Title: PROSC Pyridoxal phosphate homeostasis protein, Macaca fascicularis

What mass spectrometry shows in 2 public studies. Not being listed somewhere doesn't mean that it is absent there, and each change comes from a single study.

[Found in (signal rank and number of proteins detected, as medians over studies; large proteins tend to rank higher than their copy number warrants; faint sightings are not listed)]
• liver; no. 760 of 4300 (1 study)
• spinal cord; no. 840 of 5200 (1 study)
• cerebral cortex; no. 900 of 5300 (1 study)